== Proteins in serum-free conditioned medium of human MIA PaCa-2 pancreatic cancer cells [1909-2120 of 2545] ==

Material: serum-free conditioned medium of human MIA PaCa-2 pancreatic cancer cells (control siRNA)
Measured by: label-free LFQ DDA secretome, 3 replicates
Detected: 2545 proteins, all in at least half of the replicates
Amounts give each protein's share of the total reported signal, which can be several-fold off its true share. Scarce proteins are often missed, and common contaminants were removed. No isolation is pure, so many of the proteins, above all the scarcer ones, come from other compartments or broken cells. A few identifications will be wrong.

PDIA5 (Protein disulfide-isomerase A5) [Q14554]  16 ppm, annotated in: endoplasmic reticulum
ZC3H4 (Zinc finger CCCH domain-containing protein 4) [Q9UPT8]  15 ppm, annotated in: chromosome
RCOR1 (REST corepressor 1) [Q9UKL0]  15 ppm, annotated in: nucleus
CHERP (Calcium homeostasis endoplasmic reticulum protein) [Q8IWX8]  15 ppm, annotated in: cytoplasm and perinuclear region
STX7 (Syntaxin-7) [O15400]  15 ppm, annotated in: early endosome membrane
ERAP1 (Endoplasmic reticulum aminopeptidase 1) [Q9NZ08]  15 ppm, annotated in: endoplasmic reticulum
TOMM70 (Mitochondrial import receptor subunit TOM70) [O94826]  15 ppm, annotated in: mitochondrion
BRCC3 (Lys-63-specific deubiquitinase BRCC36) [P46736]  15 ppm, annotated in: nucleus and cytoplasm
IRF2BP2 (Interferon regulatory factor 2-binding protein 2) [Q7Z5L9]  15 ppm, annotated in: cytoplasm and nucleus
CPSF1 (Cleavage and polyadenylation specificity factor subunit 1) [Q10570]  15 ppm, annotated in: nucleus and nucleoplasm
NEK9 (Serine/threonine-protein kinase Nek9) [Q8TD19]  15 ppm, annotated in: cytoplasm and nucleus
B3GNT2 (N-acetyllactosaminide beta-1,3-N-acetylglucosaminyltransferase 2) [Q9NY97]  15 ppm, annotated in: Golgi
TNS3 (Tensin-3) [Q68CZ2]  15 ppm, annotated in: cell junction and focal adhesion
RRS1 (Ribosome biogenesis regulatory protein homolog) [Q15050]  15 ppm, annotated in: nucleus and nucleolus
ECI1 (Enoyl-CoA delta isomerase 1, mitochondrial) [P42126]  15 ppm, annotated in: mitochondrion
UBL4A (Ubiquitin-like protein 4A) [P11441]  15 ppm, annotated in: cytoplasm and cytosol
GNE (Bifunctional UDP-N-acetylglucosamine 2-epimerase/N-acetylmannosamine kinase) [Q9Y223]  15 ppm, annotated in: cytoplasm and cytosol
RBM12 (RNA-binding protein 12) [Q9NTZ6]  15 ppm, annotated in: nucleus
STMN3 (Stathmin-3) [Q9NZ72]  15 ppm, annotated in: Golgi and cell projection
PAPOLA (Poly(A) polymerase alpha) [P51003]  15 ppm, annotated in: cytoplasm and nucleus
BIRC6 (Dual E2 ubiquitin-conjugating enzyme/E3 ubiquitin-protein ligase BIRC6) [Q9NR09]  15 ppm, annotated in: Golgi and endosome
YKT6 (Synaptobrevin homolog YKT6) [O15498]  15 ppm, annotated in: cytoplasm and cytosol
VAMP3 (Vesicle-associated membrane protein 3) [Q15836]  15 ppm, annotated in: early endosome membrane and recycling endosome membrane
GPRC5A (Retinoic acid-induced protein 3) [Q8NFJ5]  15 ppm, annotated in: cell membrane and cytoplasmic vesicle membrane
FAIM (Fas apoptotic inhibitory molecule 1) [Q9NVQ4]  15 ppm, annotated in: cytoplasm
CELF1 (CUGBP Elav-like family member 1) [Q92879]  15 ppm, annotated in: nucleus and cytoplasm
SFRP1 (Secreted frizzled-related protein 1) [Q8N474]  14 ppm, annotated in: secreted
ASDURF (ASNSD1 upstream open reading frame protein) [L0R819]  14 ppm, annotated in: cytoplasm
PLD3 (5'-3' exonuclease PLD3) [Q8IV08]  14 ppm, annotated in: endoplasmic reticulum and lysosome
PITRM1 (Presequence protease, mitochondrial) [Q5JRX3]  14 ppm, annotated in: mitochondrion
GPALPP1 (GPALPP motifs-containing protein 1) [Q8IXQ4]  14 ppm
TXNL4A (Thioredoxin-like protein 4A) [P83876]  14 ppm, annotated in: nucleus
CKS1B (Cyclin-dependent kinases regulatory subunit 1) [P61024]  14 ppm
LUC7L (Putative RNA-binding protein Luc7-like 1) [Q9NQ29]  14 ppm
GUK1 (Guanylate kinase) [Q16774]  14 ppm, annotated in: photoreceptor inner segment and cytoplasm
HYI (Putative hydroxypyruvate isomerase) [Q5T013]  14 ppm
P4HA1 (Prolyl 4-hydroxylase subunit alpha-1) [P13674]  14 ppm, annotated in: endoplasmic reticulum
TPMT (Thiopurine S-methyltransferase) [P51580]  14 ppm, annotated in: cytoplasm
PDXP (Chronophin) [Q96GD0]  14 ppm, annotated in: cytoplasm and cytosol
GRIPAP1 (GRIP1-associated protein 1) [Q4V328]  14 ppm, annotated in: early endosome membrane and recycling endosome membrane
TATDN1 (Deoxyribonuclease TATDN1) [Q6P1N9]  14 ppm, annotated in: nucleus
EMG1 (Ribosomal RNA small subunit methyltransferase NEP1) [Q92979]  14 ppm, annotated in: nucleus and nucleolus
RIDA (2-iminobutanoate/2-iminopropanoate deaminase) [P52758]  14 ppm, annotated in: cytoplasm and nucleus
AFDN (Afadin) [P55196]  14 ppm, annotated in: cell junction and adherens junction
TIMM9 (Mitochondrial import inner membrane translocase subunit Tim9) [Q9Y5J7]  14 ppm, annotated in: mitochondrion
LSM4 (U6 snRNA-associated Sm-like protein LSm4) [Q9Y4Z0]  14 ppm, annotated in: nucleus
ELP1 (Elongator complex protein 1) [O95163]  14 ppm, annotated in: cytoplasm and nucleus
RAD50 (DNA repair protein RAD50) [Q92878]  14 ppm, annotated in: nucleus and chromosome
MVD (Diphosphomevalonate decarboxylase) [P53602]  14 ppm, annotated in: cytoplasm
HOMER3 (Homer protein homolog 3) [Q9NSC5]  14 ppm, annotated in: cytoplasm and postsynaptic density
ABI1 (Abl interactor 1) [Q8IZP0]  14 ppm, annotated in: cytoplasm and nucleus
ANK1 (Ankyrin-1) [P16157]  14 ppm, annotated in: cytoplasm and cytoskeleton
MICA (MHC class I polypeptide-related sequence A) [Q29983]  14 ppm, annotated in: cell membrane and cytoplasm
BICD2 (Protein bicaudal D homolog 2) [Q8TD16]  14 ppm, annotated in: Golgi and cytoplasm
RAVER1 (Ribonucleoprotein PTB-binding 1) [Q8IY67]  14 ppm, annotated in: nucleus and cytoplasm
CADM4 (Cell adhesion molecule 4) [Q8NFZ8]  14 ppm, annotated in: membrane
EXOSC1 (Exosome complex component CSL4) [Q9Y3B2]  14 ppm, annotated in: nucleus and nucleolus
ECHDC1 (Ethylmalonyl-CoA decarboxylase) [Q9NTX5]  13 ppm, annotated in: cytoplasm and cytosol
NUP37 (Nucleoporin Nup37) [Q8NFH4]  13 ppm, annotated in: chromosome and centromere
GATD1 (Glutamine amidotransferase-like class 1 domain-containing protein 1) [Q8NB37]  13 ppm, annotated in: secreted and early endosome
CSTF3 (Cleavage stimulation factor subunit 3) [Q12996]  13 ppm, annotated in: nucleus
RNF114 (E3 ubiquitin-protein ligase RNF114) [Q9Y508]  13 ppm, annotated in: cytoplasm and nucleus
TSC22D2/TSC22D1 (TSC22 domain family protein 2) [O75157]  13 ppm
RABL6 (Rab-like protein 6) [Q3YEC7]  13 ppm, annotated in: cytoplasm and nucleus
ATP6V1C1 (V-type proton ATPase subunit C 1) [P21283]  13 ppm, annotated in: cytoplasmic vesicle and secretory vesicle
AMPD2 (AMP deaminase 2) [Q01433]  13 ppm
DDX27 (Probable ATP-dependent RNA helicase DDX27) [Q96GQ7]  13 ppm, annotated in: nucleus and nucleolus
CWF19L1 (CWF19-like protein 1) [Q69YN2]  13 ppm
HNRNPH2 (Heterogeneous nuclear ribonucleoprotein H2) [P55795]  13 ppm, annotated in: nucleus and nucleoplasm
NOL11 (Nucleolar protein 11) [Q9H8H0]  13 ppm, annotated in: nucleus and nucleolus
MRC2 (C-type mannose receptor 2) [Q9UBG0]  13 ppm, annotated in: membrane
EXOSC10 (Exosome complex component 10) [Q01780]  13 ppm, annotated in: cytoplasm and nucleus
BAG5 (BAG family molecular chaperone regulator 5) [Q9UL15]  13 ppm
GALK1 (Galactokinase) [P51570]  13 ppm
RABGGTA (Geranylgeranyl transferase type-2 subunit alpha) [Q92696]  13 ppm
KDM3B (Lysine-specific demethylase 3B) [Q7LBC6]  13 ppm, annotated in: nucleus
CAT (Catalase) [P04040]  13 ppm, annotated in: peroxisome
ZC3HAV1L (Zinc finger CCCH-type antiviral protein 1-like) [Q96H79]  13 ppm
ADGRE5 (Adhesion G protein-coupled receptor E5) [P48960]  13 ppm, annotated in: cell membrane and secreted
YLPM1 (YLP motif-containing protein 1) [P49750]  13 ppm, seen in 2 of 3, annotated in: nucleus
OGT (UDP-N-acetylglucosamine--peptide N-acetylglucosaminyltransferase 110 kDa subunit) [O15294]  13 ppm, annotated in: nucleus and cytoplasm
THOC1 (THO complex subunit 1) [Q96FV9]  13 ppm, annotated in: nucleus and nucleoplasm
SEZ6L2 (Seizure 6-like protein 2) [Q6UXD5]  13 ppm, annotated in: cell membrane and endoplasmic reticulum
FAM20B (Glycosaminoglycan xylosylkinase) [O75063]  13 ppm, annotated in: Golgi
CPSF7 (Cleavage and polyadenylation specificity factor subunit 7) [Q8N684]  13 ppm, annotated in: nucleus and cytoplasm
MATN2 (Matrilin-2) [O00339]  13 ppm, annotated in: secreted
UBA5 (Ubiquitin-like modifier-activating enzyme 5) [Q9GZZ9]  13 ppm, annotated in: cytoplasm and nucleus
RRP15 (RRP15-like protein) [Q9Y3B9]  13 ppm
STK26 (Serine/threonine-protein kinase 26) [Q9P289]  13 ppm, annotated in: cytoplasm and Golgi
MOB1B/MOB1A (MOB kinase activator 1B) [Q7L9L4]  13 ppm, seen in 2 of 3, annotated in: cytoplasm and nucleus
RBM22 (Pre-mRNA-splicing factor RBM22) [Q9NW64]  13 ppm, annotated in: nucleus and cytoplasm
RRP1B (Ribosomal RNA processing protein 1 homolog B) [Q14684]  13 ppm, annotated in: nucleus and nucleolus
GIT1 (ARF GTPase-activating protein GIT1) [Q9Y2X7]  13 ppm, annotated in: cytoplasm and synapse
GLRX5 (Glutaredoxin-related protein 5, mitochondrial) [Q86SX6]  13 ppm, annotated in: mitochondrion
ODAD4 (Outer dynein arm-docking complex subunit 4) [Q96NG3]  13 ppm, seen in 2 of 3, annotated in: cytoplasm and cytoskeleton
PIN4 (Peptidyl-prolyl cis-trans isomerase NIMA-interacting 4) [Q9Y237]  13 ppm, seen in 2 of 3, annotated in: nucleus and nucleolus
HGH1 (Protein HGH1 homolog) [Q9BTY7]  13 ppm
NOL7 (U3 small nucleolar RNA-associated protein NOL7) [Q9UMY1]  13 ppm, annotated in: nucleus and nucleolus
TTC4 (Tetratricopeptide repeat protein 4) [O95801]  13 ppm, annotated in: nucleus and nucleoplasm
SWAP70 (Switch-associated protein 70) [Q9UH65]  12 ppm, annotated in: cytoplasm and cell membrane
STAM (Signal transducing adapter molecule 1) [Q92783]  12 ppm, annotated in: cytoplasm and early endosome membrane
PKN2 (Serine/threonine-protein kinase N2) [Q16513]  12 ppm, annotated in: cytoplasm and nucleus
INTS3 (Integrator complex subunit 3) [Q68E01]  12 ppm, annotated in: nucleus and cytoplasm
NUP98 (Nuclear pore complex protein Nup98-Nup96) [P52948]  12 ppm, annotated in: nucleus and nuclear pore complex
LSM7 (U6 snRNA-associated Sm-like protein LSm7) [Q9UK45]  12 ppm, seen in 2 of 3, annotated in: nucleus
RTCA (RNA 3'-terminal phosphate cyclase) [O00442]  12 ppm, annotated in: nucleus and nucleoplasm
PPP1R8 (Nuclear inhibitor of protein phosphatase 1) [Q12972]  12 ppm, annotated in: nucleus and cytoplasm
MIER1 (Mesoderm induction early response protein 1) [Q8N108]  12 ppm, seen in 2 of 3, annotated in: nucleus and cytoplasm
COL5A1 (Collagen alpha-1(V) chain) [P20908]  12 ppm, annotated in: secreted and extracellular space
CCS (Copper chaperone for superoxide dismutase) [O14618]  12 ppm, annotated in: cytoplasm
PIR (Pirin) [O00625]  12 ppm, annotated in: nucleus and cytoplasm
BABAM1 (BRISC and BRCA1-A complex member 1) [Q9NWV8]  12 ppm, annotated in: cytoplasm and nucleus
ACO2 (Aconitate hydratase, mitochondrial) [Q99798]  12 ppm, annotated in: mitochondrion
OXSR1 (Serine/threonine-protein kinase OSR1) [O95747]  12 ppm, annotated in: cytoplasm
SLC4A1AP (Kanadaptin) [Q9BWU0]  12 ppm, annotated in: nucleus and cytoplasm
TIMM8A (Mitochondrial import inner membrane translocase subunit Tim8 A) [O60220]  12 ppm, annotated in: mitochondrion
WRAP53 (Telomerase Cajal body protein 1) [Q9BUR4]  12 ppm, annotated in: nucleus and cajal body
UPF3B (Regulator of nonsense transcripts 3B) [Q9BZI7]  12 ppm, annotated in: nucleus and cytoplasm
NCAPH (Condensin complex subunit 2) [Q15003]  12 ppm, annotated in: nucleus and cytoplasm
GOLGB1 (Golgin subfamily B member 1) [Q14789]  12 ppm, annotated in: Golgi
COL1A1 (Collagen alpha-1(I) chain) [P02452]  12 ppm, annotated in: secreted and extracellular space
SNRPB2 (U2 small nuclear ribonucleoprotein B'') [P08579]  12 ppm, annotated in: nucleus
PSMG3 (Proteasome assembly chaperone 3) [Q9BT73]  12 ppm
STAG2 (Cohesin subunit SA-2) [Q8N3U4]  12 ppm, annotated in: nucleus and chromosome
MAVS (Mitochondrial antiviral-signaling protein) [Q7Z434]  12 ppm, annotated in: mitochondrion and peroxisome
SETD3 (Actin-histidine N-methyltransferase) [Q86TU7]  12 ppm, annotated in: cytoplasm and nucleus
FLYWCH2 (FLYWCH family member 2) [Q96CP2]  12 ppm
SORT1 (Sortilin) [Q99523]  12 ppm, annotated in: Golgi and endosome membrane
SNAP23 (Synaptosomal-associated protein 23) [O00161]  12 ppm, annotated in: cell membrane and synapse
MAP2K3 (Dual specificity mitogen-activated protein kinase kinase 3) [P46734]  12 ppm
PEX19 (Peroxisomal biogenesis factor 19) [P40855]  12 ppm, annotated in: cytoplasm and peroxisome
NIP7 (60S ribosome subunit biogenesis protein NIP7 homolog) [Q9Y221]  12 ppm, annotated in: nucleus and nucleolus
SHISA5 (Protein shisa-5) [Q8N114]  12 ppm, seen in 2 of 3, annotated in: endoplasmic reticulum and nucleus
TAB1 (TGF-beta-activated kinase 1 and MAP3K7-binding protein 1) [Q15750]  12 ppm, annotated in: cytoplasm and cytosol
FUCA1 (Tissue alpha-L-fucosidase) [P04066]  12 ppm, annotated in: lysosome
DERA (Deoxyribose-phosphate aldolase) [Q9Y315]  12 ppm, annotated in: cytoplasm and cytoplasmic granule
ECH1 (Delta(3,5)-Delta(2,4)-dienoyl-CoA isomerase, mitochondrial) [Q13011]  12 ppm, annotated in: mitochondrion and peroxisome
SMARCA5 (SWI/SNF-related matrix-associated actin-dependent regulator of chromatin subfamily A member 5) [O60264]  12 ppm, annotated in: nucleus and chromosome
MMS19 (MMS19 nucleotide excision repair protein homolog) [Q96T76]  12 ppm, annotated in: nucleus and cytoplasm
SMC2 (Structural maintenance of chromosomes protein 2) [O95347]  12 ppm, annotated in: nucleus and cytoplasm
RAP2B (Ras-related protein Rap-2b) [P61225]  12 ppm, annotated in: recycling endosome membrane
DCTN4 (Dynactin subunit 4) [Q9UJW0]  12 ppm, annotated in: cytoplasm and cytoskeleton
ARIH1 (E3 ubiquitin-protein ligase ARIH1) [Q9Y4X5]  11 ppm, annotated in: cytoplasm and nucleus
CSF3 (Granulocyte colony-stimulating factor) [P09919]  11 ppm, seen in 2 of 3, annotated in: secreted
DDX10 (Probable ATP-dependent RNA helicase DDX10) [Q13206]  11 ppm, annotated in: cytoplasm and nucleus
PDS5A (Sister chromatid cohesion protein PDS5 homolog A) [Q29RF7]  11 ppm, annotated in: nucleus
PTER (N-acetyltaurine hydrolase) [Q96BW5]  11 ppm, annotated in: cytoplasm and cytosol
NAA20 (N-alpha-acetyltransferase 20) [P61599]  11 ppm, annotated in: cytoplasm and nucleus
PRCC (Proline-rich protein PRCC) [Q92733]  11 ppm, annotated in: nucleus
POMP (Proteasome maturation protein) [Q9Y244]  11 ppm, annotated in: cytoplasm and cytosol
COX5A (Cytochrome c oxidase subunit 5A, mitochondrial) [P20674]  11 ppm, seen in 2 of 3, annotated in: mitochondrion
FAHD1 (Oxaloacetate tautomerase FAHD1, mitochondrial) [Q6P587]  11 ppm, annotated in: mitochondrion and cytoplasm
CYB5B (Cytochrome b5 type B) [O43169]  11 ppm, seen in 2 of 3, annotated in: mitochondrion
CHCHD4 (Mitochondrial intermembrane space import and assembly protein 40) [Q8N4Q1]  11 ppm, annotated in: mitochondrion
FAM98B (Protein FAM98B) [Q52LJ0]  11 ppm, annotated in: nucleus and cytoplasm
ATAD3B/ATAD3A (ATPase family AAA domain-containing protein 3B) [Q5T9A4]  11 ppm, annotated in: mitochondrion
P4HA2 (Prolyl 4-hydroxylase subunit alpha-2) [O15460]  11 ppm, annotated in: endoplasmic reticulum
CD55 (Complement decay-accelerating factor) [P08174]  11 ppm, annotated in: cell membrane and secreted
BABAM2 (BRISC and BRCA1-A complex member 2) [Q9NXR7]  11 ppm, annotated in: cytoplasm and nucleus
ARSA (Arylsulfatase A) [P15289]  11 ppm, annotated in: endoplasmic reticulum and lysosome
RTF2 (Replication termination factor 2) [Q9BY42]  11 ppm, annotated in: chromosome
SPECC1L (Cytospin-A) [Q69YQ0]  11 ppm, annotated in: cytoplasm and cytoskeleton
CTNNBL1 (Beta-catenin-like protein 1) [Q8WYA6]  11 ppm, annotated in: nucleus and cytoplasm
YME1L1 (ATP-dependent zinc metalloprotease YME1L1) [Q96TA2]  11 ppm, annotated in: mitochondrion
NUDT9 (ADP-ribose pyrophosphatase, mitochondrial) [Q9BW91]  11 ppm, annotated in: mitochondrion
HMOX2 (Heme oxygenase 2) [P30519]  11 ppm, annotated in: microsome membrane and endoplasmic reticulum
GABARAPL2 (Gamma-aminobutyric acid receptor-associated protein-like 2) [P60520]  11 ppm, annotated in: cytoplasmic vesicle and autophagosome
RNF181 (E3 ubiquitin-protein ligase RNF181) [Q9P0P0]  11 ppm
SLC4A2 (Anion exchange protein 2) [P04920]  11 ppm, annotated in: apical cell membrane and basolateral cell membrane
PRKACA/PRKACB (cAMP-dependent protein kinase catalytic subunit alpha) [P17612]  11 ppm, annotated in: cytoplasm and cell membrane
RBKS (Ribokinase) [Q9H477]  11 ppm, seen in 2 of 3, annotated in: cytoplasm and nucleus
CS (Citrate synthase, mitochondrial) [O75390]  11 ppm, annotated in: mitochondrion
DHX16 (Pre-mRNA-splicing factor ATP-dependent RNA helicase DHX16) [O60231]  11 ppm, annotated in: nucleus and nucleoplasm
MBD3 (Methyl-CpG-binding domain protein 3) [O95983]  11 ppm, annotated in: nucleus and chromosome
NCBP2 (Nuclear cap-binding protein subunit 2) [P52298]  11 ppm, seen in 2 of 3, annotated in: nucleus and cytoplasm
BROX (BRO1 domain-containing protein BROX) [Q5VW32]  11 ppm, annotated in: nucleus
SAAL1 (Protein SAAL1) [Q96ER3]  11 ppm, seen in 2 of 3, annotated in: nucleus
POLR2I (DNA-directed RNA polymerase II subunit RPB9) [P36954]  11 ppm, annotated in: nucleus and nucleolus
JMJD6 (Bifunctional arginine demethylase and lysyl-hydroxylase JMJD6) [Q6NYC1]  10 ppm, annotated in: nucleus and nucleoplasm
DHFR (Dihydrofolate reductase) [P00374]  10 ppm, annotated in: mitochondrion and cytoplasm
PAK1IP1 (p21-activated protein kinase-interacting protein 1) [Q9NWT1]  10 ppm, annotated in: nucleus and nucleolus
HEATR3 (HEAT repeat-containing protein 3) [Q7Z4Q2]  10 ppm
CDK11A/CDK11B (Cyclin-dependent kinase 11A) [Q9UQ88]  10 ppm, annotated in: cytoplasm and nucleus
WDR82 (WD repeat-containing protein 82) [Q6UXN9]  10 ppm, annotated in: nucleus and chromosome
RPRD1A (Regulation of nuclear pre-mRNA domain-containing protein 1A) [Q96P16]  10 ppm, seen in 2 of 3, annotated in: nucleus
BOP1 (Ribosome biogenesis protein BOP1) [Q14137]  10 ppm, seen in 2 of 3, annotated in: nucleus and nucleolus
RAB21 (Ras-related protein Rab-21) [Q9UL25]  10 ppm, annotated in: endoplasmic reticulum and Golgi
NOTCH1 (Neurogenic locus notch homolog protein 1) [P46531]  10 ppm, annotated in: cell membrane and late endosome membrane
MYPN (Myopalladin) [Q86TC9]  10 ppm, annotated in: cytoplasm and nucleus
WDR44 (WD repeat-containing protein 44) [Q5JSH3]  10 ppm, annotated in: cytoplasm and cytosol
COX16 (Cytochrome c oxidase assembly protein COX16 homolog, mitochondrial) [Q9P0S2]  10 ppm, annotated in: mitochondrion
PRKCI (Protein kinase C iota type) [P41743]  10 ppm, seen in 2 of 3, annotated in: cytoplasm and membrane
PTPRG (Receptor-type tyrosine-protein phosphatase gamma) [P23470]  10 ppm, annotated in: membrane
ARFGAP1 (ADP-ribosylation factor GTPase-activating protein 1) [Q8N6T3]  10 ppm, annotated in: cytoplasm and Golgi
DEF6 (Differentially expressed in FDCP 6 homolog) [Q9H4E7]  10 ppm, annotated in: cytoplasm and cell membrane
RAB18 (Ras-related protein Rab-18) [Q9NP72]  10 ppm, annotated in: endoplasmic reticulum and Golgi
FIP1L1 (Pre-mRNA 3'-end-processing factor FIP1) [Q6UN15]  10 ppm, annotated in: nucleus
GATAD2A (Transcriptional repressor p66-alpha) [Q86YP4]  10 ppm, annotated in: nucleus and chromosome
B4GALT1 (Beta-1,4-galactosyltransferase 1) [P15291]  10 ppm, seen in 2 of 3, annotated in: Golgi and cell membrane
MDC1 (Mediator of DNA damage checkpoint protein 1) [Q14676]  10 ppm, annotated in: nucleus and chromosome
NUSAP1 (Nucleolar and spindle-associated protein 1) [Q9BXS6]  10 ppm, annotated in: cytoplasm and nucleus
CERT1 (Ceramide transfer protein) [Q9Y5P4]  10 ppm, annotated in: cytoplasm and Golgi
CEP43 (Centrosomal protein 43) [O95684]  10 ppm, annotated in: cytoplasm and cytoskeleton
UBE2Q1 (Ubiquitin-conjugating enzyme E2 Q1) [Q7Z7E8]  10 ppm, annotated in: nucleus and cell projection
AHCTF1 (Protein ELYS) [Q8WYP5]  10 ppm, annotated in: cytoplasm and nucleus
ZNF638 (Zinc finger protein 638) [Q14966]  10 ppm, annotated in: nucleus
PPP6R1 (Serine/threonine-protein phosphatase 6 regulatory subunit 1) [Q9UPN7]  10 ppm, annotated in: cytoplasm
NCAPG (Condensin complex subunit 3) [Q9BPX3]  9.9 ppm, annotated in: nucleus and cytoplasm
SH3GLB1 (Endophilin-B1) [Q9Y371]  9.9 ppm, annotated in: cytoplasm and Golgi
MPHOSPH6 (M-phase phosphoprotein 6) [Q99547]  9.9 ppm, annotated in: nucleus and nucleolus
CD14 (Monocyte differentiation antigen CD14) [P08571]  9.9 ppm, annotated in: cell membrane and secreted
RAB27B (Ras-related protein Rab-27B) [O00194]  9.9 ppm, seen in 2 of 3, annotated in: membrane and late endosome